Native co-immunoprecipitation of Tom36 from Trichomonas vaginalis hydrogenosomes

Tom36 is a tail-anchored receptor of the translocase of the outer membrane in Trichomonas vaginalis hydrogenosomes. It has Hsp20-like and tetratricopeptide repeat domains that can bind preproteins destined for the organelle. Here hydrogenosomes from a strain expressing tagged Tom36 were solubilised with the mild detergent digitonin, without crosslinking, and pulled down with anti-HA antibody. The eluates were compared with the same pull-down from wild-type hydrogenosomes.

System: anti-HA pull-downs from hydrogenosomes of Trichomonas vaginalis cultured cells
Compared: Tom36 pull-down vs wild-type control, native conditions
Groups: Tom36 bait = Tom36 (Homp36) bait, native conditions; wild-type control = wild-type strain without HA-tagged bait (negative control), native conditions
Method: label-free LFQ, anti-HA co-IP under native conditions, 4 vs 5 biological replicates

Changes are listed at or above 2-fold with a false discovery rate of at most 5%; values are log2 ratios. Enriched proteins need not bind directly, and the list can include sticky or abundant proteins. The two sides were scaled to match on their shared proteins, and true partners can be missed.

Of 34 proteins tested, 10 were enriched.

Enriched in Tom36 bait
TVAG_114310 (peroxiredoxins, prx-1, prx-2, prx-3, putative) — +7.8
TVAG_148040 (ADP-ribosylation factor, arf, putative) — +7.4
TVAG_277930 (CS domain-containing protein) — +7.1
TVAG_590550 (Hydrogenosomal membrane protein Hmp35) — +4.8
TVAG_336320 (Hydroxylamine reductase, putative) — +3.9
TVAG_237680 (ADP,ATP carrier protein, putative) — +3.4
TVAG_412220 (malic enzyme, putative) — +2.3
TVAG_183500 (succinate thiokinase subunit) — +2.2
TVAG_340290 (malic enzyme, putative) — +2.0

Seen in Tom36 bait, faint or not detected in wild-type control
TVAG_195900 (Uncharacterized protein) — 4/4 replicates

The bait co-purifies with a peroxiredoxin, an ARF GTPase, the membrane protein Hmp35 and the ADP/ATP carrier. Malic enzyme and the succinate thiokinase subunit are very abundant hydrogenosomal matrix enzymes, so their modest enrichment may reflect background or preproteins in transit rather than stable binding.